## Caenorhabditis elegans act-2 (Actin-2)

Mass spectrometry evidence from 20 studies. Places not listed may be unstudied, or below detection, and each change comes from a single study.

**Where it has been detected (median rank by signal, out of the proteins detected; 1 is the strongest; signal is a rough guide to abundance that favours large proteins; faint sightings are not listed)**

  L4 larva	#3 of 6000 (1 study)
  whole animal	#19 of 4300 (3 studies, 2 to 2400)
  gravid adult	#160 of 3400 (1 study)
  whole body	#210 of 4700 (7 studies, 5 to 810)
  gonad	#280 of 2500 (1 study)
  whole organism	#620 of 4300 (2 studies, 280 to 950)
  young adult	#360 of 1100 (2 studies, 16 to 700)
  whole worm	#490 of 1400 (1 study)
  larva	#770 of 3300 (1 study)
  dauer larva	#810 of 3100 (1 study)
  intestine	#910 of 2100 (1 study)

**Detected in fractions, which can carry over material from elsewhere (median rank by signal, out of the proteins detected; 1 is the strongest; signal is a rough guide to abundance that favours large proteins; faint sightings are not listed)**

  L4 larva, mitochondria	#31 of 5900 (1 study)

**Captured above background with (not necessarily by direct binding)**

  TurboID::PRG-1 pull-down vs TurboID::PIE-1 3'UTR control, in TurboID proximity-labelling pull-downs from adult Caenorhabditis elegans: 6.1x (n=3)

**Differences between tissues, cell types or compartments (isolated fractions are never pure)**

  gonad vs intestine, single-worm tissue, in Caenorhabditis elegans: 7.9x higher (n=6)
  gonad vs intestine, tissue pooled from five worms, in Caenorhabditis elegans: 5.5x higher (n=4)